Rps10 – Small ribosomal subunit protein eS10, Rattus norvegicus [P63326]

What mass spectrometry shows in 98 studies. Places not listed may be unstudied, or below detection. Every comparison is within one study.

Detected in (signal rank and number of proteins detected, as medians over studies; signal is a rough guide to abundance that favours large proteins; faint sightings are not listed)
- RCS cells	rank 79 of 3400 (1 study)
- heart primordium	rank 130 of 7200 (1 study)
- submandibular gland	rank 110 of 4700 (1 study)
- INS-1E cells	rank 160 of 6300 (2 studies, 150 to 180)
- prostate	rank 140 of 3900 (1 study)
- primitive heart tube	rank 180 of 7100 (1 study)
- cultured neuronal cells	rank 180 of 6300 (1 study)
- cardiac fibroblasts	rank 190 of 2800 (1 study)
- INS-1 832/13 cells	rank 220 of 3200 (1 study)
- neurointermediate lobe of pituitary	rank 350 of 7400 (2 studies, 270 to 420)
- bone marrow mesenchymal stromal cells	rank 400 of 7300 (1 study)
- primary hepatocytes	rank 220 of 2200 (1 study)
- atrial cardiomyocytes	rank 330 of 4400 (1 study)
- cerebral cortex	rank 320 of 3900 (1 study)
- cardiomyocytes	rank 310 of 3500 (4 studies, 210 to 550)
- astrocytes	rank 250 of 2200 (2 studies, 220 to 290)
- thymus	rank 340 of 3800 (1 study)
- cardiomyocyte-neuron co-culture	rank 300 of 2500 (1 study)
- INS-1 cells	rank 440 of 5000 (1 study)
- PC12 cells	rank 400 of 3600 (3 studies, 230 to 510)
- ependymal cells	rank 260 of 1100 (1 study)
- liver	rank 460 of 2800 (13 studies, middle half 410 to 600)
- lung	rank 630 of 5100 (3 studies, 450 to 680)
- nucleus accumbens	rank 700 of 5900 (2 studies, 590 to 820)
- NR8383 cells	rank 560 of 3700 (2 studies, 470 to 660)
- C6 cells	rank 310 of 1100 (2 studies, 190 to 420)
- spleen	rank 490 of 2600 (1 study)
- skin	rank 280 of 780 (1 study)
- right atrium	rank 760 of 5700 (1 study)
- liver microtissues	rank 300 of 880 (1 study)
- lateral septum	rank 630 of 3800 (1 study)
- heart left ventricle	rank 620 of 3300 (4 studies, 360 to 2000)
- medial prefrontal cortex	rank 730 of 4500 (1 study)
- kidney	rank 700 of 4000 (6 studies, 490 to 920)
- testis	rank 640 of 3000 (4 studies, 550 to 720)
- left atrium	rank 890 of 5600 (1 study)
- skeletal muscle	rank 650 of 2600 (2 studies, 590 to 710)
- glomerulus	rank 1000 of 6200 (1 study)
- right ventricle	rank 950 of 5300 (1 study)
- left ventricle	rank 1000 of 5400 (1 study)
- NR8383 macrophages	rank 500 of 1300 (1 study)
- heart	rank 780 of 3100 (12 studies, middle half 670 to 900)
- hippocampus	rank 960 of 4400 (9 studies, middle half 750 to 1500)
- cochlea	rank 660 of 2000 (1 study)
- frontal cortex	rank 1100 of 5800 (2 studies, 780 to 1400)
- cortical neurons	rank 1000 of 4700 (1 study)
- cerebellum molecular layer	rank 1100 of 5100 (1 study)
- spinal cord	rank 1100 of 5500 (4 studies, 800 to 4000)
- cerebellar white matter	rank 1100 of 4900 (1 study)
- trigeminal ganglion	rank 1100 of 4800 (1 study)
- muscle	rank 620 of 1400 (1 study)
- kidney tubules	rank 1300 of 5900 (1 study)
- Sertoli cells	rank 1100 of 4400 (1 study)
- spermatids	rank 1100 of 4200 (1 study)
- colon	rank 740 of 1800 (1 study)
- heart ventricle	rank 830 of 2100 (1 study)
- spermatocytes	rank 1200 of 4300 (1 study)
- brain	rank 1000 of 3100 (8 studies, middle half 860 to 1100)
- blood	rank 720 of 1400 (1 study)
- ovary	rank 1200 of 2300 (1 study)
- neocortex	rank 1600 of 3300 (1 study)
- medial amygdala	rank 2300 of 4500 (1 study)

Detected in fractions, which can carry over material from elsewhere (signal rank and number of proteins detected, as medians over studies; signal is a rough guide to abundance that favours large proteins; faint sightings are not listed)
- INS-1E cells, membranes	rank 110 of 9300 (1 study)
- liver, microsomes	rank 110 of 5400 (1 study)
- INS-1E cells, nucleus	rank 160 of 9300 (1 study)
- INS-1E cells, cytoplasm	rank 330 of 6800 (1 study)
- right ventricle, mitochondria	rank 380 of 2500 (1 study)
- brain, synaptic vesicles	rank 630 of 3200 (1 study)
- cultured neuronal cells, culture medium	rank 810 of 2900 (1 study)

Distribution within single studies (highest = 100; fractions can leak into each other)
- liver 100, spleen 73, testis 57, lung 52, down to brain 34
- fractions of INS-1E cells: nucleus 100, membranes 72, whole 52, cytoplasm 39

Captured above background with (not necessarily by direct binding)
- Lys63-ubiquitin pull-down vs control pull-down [pull-downs from primary rat cortical neuron cultures]: 19× (n=3)

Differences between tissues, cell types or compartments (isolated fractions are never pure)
- brain vs liver [Rattus norvegicus]: 1.9× lower (n=3)
- defect callus with scaffold vs contralateral bone, diabetic rats, 21 days [femoral bone tissue of rats]: 1.6× higher (n=4)
- cytoplasm vs total lysate [Rattus norvegicus INS-1E cells]: 1.7× lower (n=3)
- nucleus vs total lysate [Rattus norvegicus INS-1E cells]: 1.8× higher (n=3)
- liver vs brain [Rattus norvegicus]: 2.8× higher (n=8, technical repeats)
- skeletal muscle vs liver, both fresh frozen [Rattus norvegicus]: 2.4× lower (n=4)
- testis vs liver, both fresh frozen [Rattus norvegicus]: 1.8× lower (n=4)